**TMEM70 – Transmembrane protein 70 in Canis lupus [F1PJL1]**

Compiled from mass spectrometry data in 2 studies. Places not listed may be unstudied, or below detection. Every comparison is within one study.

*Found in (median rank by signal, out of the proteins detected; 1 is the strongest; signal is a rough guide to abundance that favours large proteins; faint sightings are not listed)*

endothelial colony-forming cells; no. 3500 of 7200 (1 study)

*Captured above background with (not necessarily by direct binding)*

anti-GFP pull-downs from MDCK-C7 cells expressing tagged human claudins or GFP; claudin 15 pull-down vs GFP alone: 3.1× (n=4)
anti-GFP pull-downs from MDCK-C7 cells expressing tagged human claudins or GFP; claudin 18.2 pull-down vs GFP alone: 3.2× (n=4)